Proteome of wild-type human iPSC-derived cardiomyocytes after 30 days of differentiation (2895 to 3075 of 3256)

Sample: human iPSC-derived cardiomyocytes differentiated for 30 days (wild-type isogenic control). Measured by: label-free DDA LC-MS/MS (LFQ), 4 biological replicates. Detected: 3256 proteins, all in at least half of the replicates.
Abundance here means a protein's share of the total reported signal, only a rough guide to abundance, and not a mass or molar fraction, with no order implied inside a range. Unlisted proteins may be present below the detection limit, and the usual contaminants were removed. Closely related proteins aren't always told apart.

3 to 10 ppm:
{"Symbol": "ABCB10", "Accession": "Q9NRK6", "Protein": "ATP-binding cassette sub-family B member 10, mitochondrial"}
{"Symbol": "ABCB8", "Accession": "Q9NUT2", "Protein": "Mitochondrial potassium channel ATP-binding subunit"}
{"Symbol": "ABRAXAS2", "Accession": "Q15018", "Protein": "BRISC complex subunit Abraxas 2"}
{"Symbol": "ADAMTS15", "Accession": "Q8TE58", "Protein": "A disintegrin and metalloproteinase with thrombospondin motifs 15"}
{"Symbol": "ARFGEF2", "Accession": "Q9Y6D5", "Protein": "Brefeldin A-inhibited guanine nucleotide-exchange protein 2"}
{"Symbol": "ARMC8", "Accession": "Q8IUR7", "Protein": "Armadillo repeat-containing protein 8"}
{"Symbol": "ARMCX3", "Accession": "Q9UH62", "Protein": "Armadillo repeat-containing X-linked protein 3"}
{"Symbol": "ARRB1", "Accession": "P49407", "Protein": "Beta-arrestin-1"}
{"Symbol": "ATG4B", "Accession": "Q9Y4P1", "Protein": "Cysteine protease ATG4B"}
{"Symbol": "ATP2C1", "Accession": "P98194", "Protein": "Calcium-transporting ATPase type 2C member 1"}
{"Symbol": "ATP6V0A2", "Accession": "Q9Y487", "Protein": "V-type proton ATPase 116 kDa subunit a 2"}
{"Symbol": "BGN", "Accession": "P21810", "Protein": "Biglycan"}
{"Symbol": "BID", "Accession": "P55957", "Protein": "BH3-interacting domain death agonist"}
{"Symbol": "BLVRB", "Accession": "P30043", "Protein": "Flavin reductase (NADPH)"}
{"Symbol": "CAB39L", "Accession": "Q9H9S4", "Protein": "Calcium-binding protein 39-like"}
{"Symbol": "CACNA2D1", "Accession": "P54289", "Protein": "Voltage-dependent calcium channel subunit alpha-2/delta-1"}
{"Symbol": "CACNB2", "Accession": "Q08289", "Protein": "Voltage-dependent L-type calcium channel subunit beta-2"}
{"Symbol": "CASQ2", "Accession": "O14958", "Protein": "Calsequestrin-2"}
{"Symbol": "CAVIN2", "Accession": "O95810", "Protein": "Caveolae-associated protein 2"}
{"Symbol": "CC2D1A", "Accession": "Q6P1N0", "Protein": "Coiled-coil and C2 domain-containing protein 1A"}
{"Symbol": "CNTNAP1", "Accession": "P78357", "Protein": "Contactin-associated protein 1"}
{"Symbol": "COL6A3", "Accession": "P12111", "Protein": "Collagen alpha-3(VI) chain"}
{"Symbol": "COX11", "Accession": "Q9Y6N1", "Protein": "Cytochrome c oxidase assembly protein COX11, mitochondrial"}
{"Symbol": "DDX56", "Accession": "Q9NY93", "Protein": "Probable ATP-dependent RNA helicase DDX56"}
{"Symbol": "DHX8", "Accession": "Q14562", "Protein": "ATP-dependent RNA helicase DHX8"}
{"Symbol": "DIAPH1", "Accession": "O60610", "Protein": "Protein diaphanous homolog 1"}
{"Symbol": "DIMT1", "Accession": "Q9UNQ2", "Protein": "Dimethyladenosine transferase"}
{"Symbol": "DMPK", "Accession": "Q09013", "Protein": "Myotonin-protein kinase"}
{"Symbol": "DNAJC16", "Accession": "Q9Y2G8", "Protein": "DnaJ homolog subfamily C member 16"}
{"Symbol": "EIF2B5", "Accession": "Q13144", "Protein": "Translation initiation factor eIF2B subunit epsilon"}
{"Symbol": "ENDOD1", "Accession": "O94919", "Protein": "Endonuclease domain-containing 1 protein"}
{"Symbol": "EPB41L2", "Accession": "O43491", "Protein": "Band 4.1-like protein 2"}
{"Symbol": "EXOC8", "Accession": "Q8IYI6", "Protein": "Exocyst complex component 8"}
{"Symbol": "EXOSC4", "Accession": "Q9NPD3", "Protein": "Exosome complex component RRP41"}
{"Symbol": "FTL", "Accession": "P02792", "Protein": "Ferritin light chain"}
{"Symbol": "FTO", "Accession": "Q9C0B1", "Protein": "Alpha-ketoglutarate-dependent dioxygenase FTO"}
{"Symbol": "GATAD2A", "Accession": "Q86YP4", "Protein": "Transcriptional repressor p66-alpha"}
{"Symbol": "GIPC1", "Accession": "O14908", "Protein": "PDZ domain-containing protein GIPC1"}
{"Symbol": "GLMN", "Accession": "Q92990", "Protein": "Glomulin"}
{"Symbol": "GOSR1", "Accession": "O95249", "Protein": "Golgi SNAP receptor complex member 1"}
{"Symbol": "GTF2H3", "Accession": "Q13889", "Protein": "General transcription factor IIH subunit 3"}
{"Symbol": "GTPBP10", "Accession": "A4D1E9", "Protein": "GTP-binding protein 10"}
{"Symbol": "HARS2", "Accession": "P49590", "Protein": "Histidine--tRNA ligase, mitochondrial"}
{"Symbol": "HBS1L", "Accession": "Q9Y450", "Protein": "HBS1-like protein"}
{"Symbol": "HDHD2", "Accession": "Q9H0R4", "Protein": "Haloacid dehalogenase-like hydrolase domain-containing protein 2"}
{"Symbol": "INTS11", "Accession": "Q5TA45", "Protein": "Integrator complex subunit 11"}
{"Symbol": "INTS5", "Accession": "Q6P9B9", "Protein": "Integrator complex subunit 5"}
{"Symbol": "LDLR", "Accession": "P01130", "Protein": "Low-density lipoprotein receptor"}
{"Symbol": "LSM7", "Accession": "Q9UK45", "Protein": "U6 snRNA-associated Sm-like protein LSm7"}
{"Symbol": "MFN1", "Accession": "Q8IWA4", "Protein": "Mitofusin-1"}
{"Symbol": "MIGA2", "Accession": "Q7L4E1", "Protein": "Mitoguardin 2"}
{"Symbol": "MINPP1", "Accession": "Q9UNW1", "Protein": "Multiple inositol polyphosphate phosphatase 1"}
{"Symbol": "MTHFS", "Accession": "P49914", "Protein": "5-formyltetrahydrofolate cyclo-ligase"}
{"Symbol": "NCBP3", "Accession": "Q53F19", "Protein": "Nuclear cap-binding protein subunit 3"}
{"Symbol": "NCOR2", "Accession": "Q9Y618", "Protein": "Nuclear receptor corepressor 2"}
{"Symbol": "NCS1", "Accession": "P62166", "Protein": "Neuronal calcium sensor 1"}
{"Symbol": "NECTIN2", "Accession": "Q92692", "Protein": "Nectin-2"}
{"Symbol": "NHLRC2", "Accession": "Q8NBF2", "Protein": "NHL repeat-containing protein 2"}
{"Symbol": "NIBAN2", "Accession": "Q96TA1", "Protein": "Protein Niban 2"}
{"Symbol": "NOTCH2", "Accession": "Q04721", "Protein": "Neurogenic locus notch homolog protein 2"}
{"Symbol": "NPEPL1", "Accession": "Q8NDH3", "Protein": "Probable aminopeptidase NPEPL1"}
{"Symbol": "NRM", "Accession": "Q8IXM6", "Protein": "Nurim"}
{"Symbol": "OSBPL9", "Accession": "Q96SU4", "Protein": "Oxysterol-binding protein-related protein 9"}
{"Symbol": "PBX3", "Accession": "P40426", "Protein": "Pre-B-cell leukemia transcription factor 3"}
{"Symbol": "PDCD4", "Accession": "Q53EL6", "Protein": "Programmed cell death protein 4"}
{"Symbol": "PDK3", "Accession": "Q15120", "Protein": "[Pyruvate dehydrogenase (acetyl-transferring)] kinase isozyme 3, mitochondrial"}
{"Symbol": "PEX19", "Accession": "P40855", "Protein": "Peroxisomal biogenesis factor 19"}
{"Symbol": "PEX5", "Accession": "P50542", "Protein": "Peroxisomal targeting signal 1 receptor"}
{"Symbol": "PHF2", "Accession": "O75151", "Protein": "Lysine-specific demethylase PHF2"}
{"Symbol": "PHIP", "Accession": "Q8WWQ0", "Protein": "PH-interacting protein"}
{"Symbol": "PHLDB1", "Accession": "Q86UU1", "Protein": "Pleckstrin homology-like domain family B member 1"}
{"Symbol": "PI4KA", "Accession": "P42356", "Protein": "Phosphatidylinositol 4-kinase alpha"}
{"Symbol": "PNKP", "Accession": "Q96T60", "Protein": "Bifunctional polynucleotide phosphatase/kinase"}
{"Symbol": "POGLUT2", "Accession": "Q6UW63", "Protein": "Protein O-glucosyltransferase 2"}
{"Symbol": "PPP4R1", "Accession": "Q8TF05", "Protein": "Serine/threonine-protein phosphatase 4 regulatory subunit 1"}
{"Symbol": "PPP6R3", "Accession": "Q5H9R7", "Protein": "Serine/threonine-protein phosphatase 6 regulatory subunit 3"}
{"Symbol": "PREB", "Accession": "Q9HCU5", "Protein": "Guanine nucleotide-exchange factor SEC12"}
{"Symbol": "PRKAA2", "Accession": "P54646", "Protein": "5'-AMP-activated protein kinase catalytic subunit alpha-2"}
{"Symbol": "PRKCI", "Accession": "P41743", "Protein": "Protein kinase C iota type"}
{"Symbol": "PTGR3", "Accession": "Q8N4Q0", "Protein": "Prostaglandin reductase 3"}
{"Symbol": "PTP4A3", "Accession": "O75365", "Protein": "Protein tyrosine phosphatase type IVA 3"}
{"Symbol": "PTPN23", "Accession": "Q9H3S7", "Protein": "Tyrosine-protein phosphatase non-receptor type 23"}
{"Symbol": "RAB3GAP2", "Accession": "Q9H2M9", "Protein": "Rab3 GTPase-activating protein non-catalytic subunit"}
{"Symbol": "RABL3", "Accession": "Q5HYI8", "Protein": "Rab-like protein 3"}
{"Symbol": "RANBP6", "Accession": "O60518", "Protein": "Ran-binding protein 6"}
{"Symbol": "RARS2", "Accession": "Q5T160", "Protein": "Probable arginine--tRNA ligase, mitochondrial"}
{"Symbol": "RBMS1", "Accession": "P29558", "Protein": "RNA-binding motif, single-stranded-interacting protein 1"}
{"Symbol": "RFC1", "Accession": "P35251", "Protein": "Replication factor C subunit 1"}
{"Symbol": "SCN5A", "Accession": "Q14524", "Protein": "Sodium channel protein type 5 subunit alpha"}
{"Symbol": "SCPEP1", "Accession": "Q9HB40", "Protein": "Retinoid-inducible serine carboxypeptidase"}
{"Symbol": "SELENOT", "Accession": "P62341", "Protein": "Thioredoxin reductase-like selenoprotein T"}
{"Symbol": "SH3GL1", "Accession": "Q99961", "Protein": "Endophilin-A2"}
{"Symbol": "SIAE", "Accession": "Q9HAT2", "Protein": "Sialate O-acetylesterase"}
{"Symbol": "SLC4A7", "Accession": "Q9Y6M7", "Protein": "Sodium bicarbonate cotransporter 3"}
{"Symbol": "SMARCAD1", "Accession": "Q9H4L7", "Protein": "SWI/SNF-related matrix-associated actin-dependent regulator of chromatin subfamily A containing DEAD/H box 1"}
{"Symbol": "STX6", "Accession": "O43752", "Protein": "Syntaxin-6"}
{"Symbol": "TAB2", "Accession": "Q9NYJ8", "Protein": "TGF-beta-activated kinase 1 and MAP3K7-binding protein 2"}
{"Symbol": "TBC1D5", "Accession": "Q92609", "Protein": "TBC1 domain family member 5"}
{"Symbol": "TMEM38B", "Accession": "Q9NVV0", "Protein": "Trimeric intracellular cation channel type B"}
{"Symbol": "TOLLIP", "Accession": "Q9H0E2", "Protein": "Toll-interacting protein"}
{"Symbol": "TOP2A", "Accession": "P11388", "Protein": "DNA topoisomerase 2-alpha"}
{"Symbol": "TPRKB", "Accession": "Q9Y3C4", "Protein": "EKC/KEOPS complex subunit TPRKB"}
{"Symbol": "UACA", "Accession": "Q9BZF9", "Protein": "Uveal autoantigen with coiled-coil domains and ankyrin repeats"}
{"Symbol": "UBR5", "Accession": "O95071", "Protein": "E3 ubiquitin-protein ligase UBR5"}
{"Symbol": "UBXN6", "Accession": "Q9BZV1", "Protein": "UBX domain-containing protein 6"}
{"Symbol": "UCHL3", "Accession": "P15374", "Protein": "Ubiquitin carboxyl-terminal hydrolase isozyme L3"}
{"Symbol": "URB1", "Accession": "O60287", "Protein": "Nucleolar pre-ribosomal-associated protein 1"}
{"Symbol": "USP15", "Accession": "Q9Y4E8", "Protein": "Ubiquitin carboxyl-terminal hydrolase 15"}
{"Symbol": "USP24", "Accession": "Q9UPU5", "Protein": "Ubiquitin carboxyl-terminal hydrolase 24"}
{"Symbol": "UTP15", "Accession": "Q8TED0", "Protein": "U3 small nucleolar RNA-associated protein 15 homolog"}
{"Symbol": "UTP3", "Accession": "Q9NQZ2", "Protein": "Something about silencing protein 10"}
{"Symbol": "UTP6", "Accession": "Q9NYH9", "Protein": "U3 small nucleolar RNA-associated protein 6 homolog"}
{"Symbol": "VPS53", "Accession": "Q5VIR6", "Protein": "Vacuolar protein sorting-associated protein 53 homolog"}
{"Symbol": "WASHC5", "Accession": "Q12768", "Protein": "WASH complex subunit 5"}
{"Symbol": "XRCC1", "Accession": "P18887", "Protein": "DNA repair protein XRCC1"}
{"Symbol": "YY1", "Accession": "P25490", "Protein": "Transcriptional repressor protein YY1"}
{"Symbol": "ZMYND8", "Accession": "Q9ULU4", "Protein": "MYND-type zinc finger-containing chromatin reader ZMYND8"}

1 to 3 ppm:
{"Gene name": "AGPAT4", "Accession": "Q9NRZ5", "Protein name": "1-acyl-sn-glycerol-3-phosphate acyltransferase delta"}
{"Gene name": "APLP2", "Accession": "Q06481", "Protein name": "Amyloid beta precursor like protein 2"}
{"Gene name": "APPL1", "Accession": "Q9UKG1", "Protein name": "DCC-interacting protein 13-alpha"}
{"Gene name": "BTAF1", "Accession": "O14981", "Protein name": "TATA-binding protein-associated factor 172"}
{"Gene name": "C19orf25", "Accession": "Q9UFG5", "Protein name": "UPF0449 protein C19orf25"}
{"Gene name": "CCNK", "Accession": "O75909", "Protein name": "Cyclin-K"}
{"Gene name": "CDK2/CDK3", "Accession": "P24941", "Protein name": "Cyclin-dependent kinase 2"}
{"Gene name": "CHD2", "Accession": "O14647", "Protein name": "Chromodomain-helicase-DNA-binding protein 2"}
{"Gene name": "COA7", "Accession": "Q96BR5", "Protein name": "Cytochrome c oxidase assembly factor 7"}
{"Gene name": "COG3", "Accession": "Q96JB2", "Protein name": "Conserved oligomeric Golgi complex subunit 3"}
{"Gene name": "COG5", "Accession": "Q9UP83", "Protein name": "Conserved oligomeric Golgi complex subunit 5"}
{"Gene name": "COG8", "Accession": "Q96MW5", "Protein name": "Conserved oligomeric Golgi complex subunit 8"}
{"Gene name": "CSK", "Accession": "P41240", "Protein name": "Tyrosine-protein kinase CSK"}
{"Gene name": "CWC22", "Accession": "Q9HCG8", "Protein name": "Pre-mRNA-splicing factor CWC22 homolog"}
{"Gene name": "CYP20A1", "Accession": "Q6UW02", "Protein name": "Cytochrome P450 20A1"}
{"Gene name": "DNASE1L1", "Accession": "P49184", "Protein name": "Deoxyribonuclease-1-like 1"}
{"Gene name": "DNPEP", "Accession": "Q9ULA0", "Protein name": "Aspartyl aminopeptidase"}
{"Gene name": "FRMD5", "Accession": "Q7Z6J6", "Protein name": "FERM domain-containing protein 5"}
{"Gene name": "GALNT2", "Accession": "Q10471", "Protein name": "Polypeptide N-acetylgalactosaminyltransferase 2"}
{"Gene name": "GOLGA7/GOLGA7B", "Accession": "Q7Z5G4", "Protein name": "Golgin subfamily A member 7"}
{"Gene name": "GPAT3", "Accession": "Q53EU6", "Protein name": "Glycerol-3-phosphate acyltransferase 3"}
{"Gene name": "GTF3C1", "Accession": "Q12789", "Protein name": "General transcription factor 3C polypeptide 1"}
{"Gene name": "GTPBP3", "Accession": "Q969Y2", "Protein name": "5-taurinomethyluridine-[tRNA] synthase subunit GTPB3, mitochondrial"}
{"Gene name": "HEATR3", "Accession": "Q7Z4Q2", "Protein name": "HEAT repeat-containing protein 3"}
{"Gene name": "KIAA2013", "Accession": "Q8IYS2", "Protein name": "Uncharacterized protein KIAA2013"}
{"Gene name": "KIF21A", "Accession": "Q7Z4S6", "Protein name": "Kinesin-like protein KIF21A"}
{"Gene name": "KLHL41", "Accession": "O60662", "Protein name": "Kelch-like protein 41"}
{"Gene name": "LACTB2", "Accession": "Q53H82", "Protein name": "Endoribonuclease LACTB2"}
{"Gene name": "LZIC", "Accession": "Q8WZA0", "Protein name": "Protein LZIC"}
{"Gene name": "MCEE", "Accession": "Q96PE7", "Protein name": "Methylmalonyl-CoA epimerase, mitochondrial"}
{"Gene name": "ME3", "Accession": "Q16798", "Protein name": "NADP-dependent malic enzyme, mitochondrial"}
{"Gene name": "MED14", "Accession": "O60244", "Protein name": "Mediator of RNA polymerase II transcription subunit 14"}
{"Gene name": "NGDN", "Accession": "Q8NEJ9", "Protein name": "Neuroguidin"}
{"Gene name": "NUP35", "Accession": "Q8NFH5", "Protein name": "Nucleoporin NUP35"}
{"Gene name": "OAT", "Accession": "P04181", "Protein name": "Ornithine aminotransferase, mitochondrial"}
{"Gene name": "PARP9", "Accession": "Q8IXQ6", "Protein name": "Protein mono-ADP-ribosyltransferase PARP9"}
{"Gene name": "PNPLA4", "Accession": "P41247", "Protein name": "Patatin-like phospholipase domain-containing protein 4"}
{"Gene name": "PPP1R2/PPP1R2B", "Accession": "P41236", "Protein name": "Protein phosphatase inhibitor 2"}
{"Gene name": "PPP3CA/PPP3CB", "Accession": "Q08209", "Protein name": "Protein phosphatase 3 catalytic subunit alpha"}
{"Gene name": "PSME4", "Accession": "Q14997", "Protein name": "Proteasome activator complex subunit 4"}
{"Gene name": "PTDSS1", "Accession": "P48651", "Protein name": "Phosphatidylserine synthase 1"}
{"Gene name": "QRSL1", "Accession": "Q9H0R6", "Protein name": "Glutamyl-tRNA(Gln) amidotransferase subunit A, mitochondrial"}
{"Gene name": "RASA1", "Accession": "P20936", "Protein name": "Ras GTPase-activating protein 1"}
{"Gene name": "RBBP5", "Accession": "Q15291", "Protein name": "Retinoblastoma-binding protein 5"}
{"Gene name": "RFC4", "Accession": "P35249", "Protein name": "Replication factor C subunit 4"}
{"Gene name": "ROBO1", "Accession": "Q9Y6N7", "Protein name": "Roundabout homolog 1"}
{"Gene name": "RRP7A", "Accession": "Q9Y3A4", "Protein name": "Ribosomal RNA-processing protein 7 homolog A"}
{"Gene name": "SLC25A15", "Accession": "Q9Y619", "Protein name": "Mitochondrial ornithine transporter 1"}
{"Gene name": "SLC33A1", "Accession": "O00400", "Protein name": "Acetyl-coenzyme A transporter 1"}
{"Gene name": "SLC9A1", "Accession": "P19634", "Protein name": "Sodium/hydrogen exchanger 1"}
{"Gene name": "SP100", "Accession": "P23497", "Protein name": "Nuclear autoantigen Sp-100"}
{"Gene name": "SPR", "Accession": "P35270", "Protein name": "Sepiapterin reductase"}
{"Gene name": "TEFM", "Accession": "Q96QE5", "Protein name": "Transcription elongation factor, mitochondrial"}
{"Gene name": "THNSL1", "Accession": "Q8IYQ7", "Protein name": "Threonine synthase-like 1"}
{"Gene name": "TOMM7", "Accession": "Q9P0U1", "Protein name": "Mitochondrial import receptor subunit TOM7 homolog"}
{"Gene name": "TRIM63", "Accession": "Q969Q1", "Protein name": "E3 ubiquitin-protein ligase TRIM63"}
{"Gene name": "TRMT61A", "Accession": "Q96FX7", "Protein name": "tRNA (adenine(58)-N(1))-methyltransferase catalytic subunit TRMT61A"}
{"Gene name": "UPF2", "Accession": "Q9HAU5", "Protein name": "Regulator of nonsense transcripts 2"}
{"Gene name": "URB2", "Accession": "Q14146", "Protein name": "Unhealthy ribosome biogenesis protein 2 homolog"}
{"Gene name": "VPS33A", "Accession": "Q96AX1", "Protein name": "Vacuolar protein sorting-associated protein 33A"}
{"Gene name": "VPS37B", "Accession": "Q9H9H4", "Protein name": "Vacuolar protein sorting-associated protein 37B"}
{"Gene name": "VPS4B", "Accession": "O75351", "Protein name": "Vacuolar protein sorting-associated protein 4B"}
{"Gene name": "YIPF4", "Accession": "Q9BSR8", "Protein name": "Protein YIPF4"}
{"Gene name": "ZC3HAV1L", "Accession": "Q96H79", "Protein name": "Zinc finger CCCH-type antiviral protein 1-like"}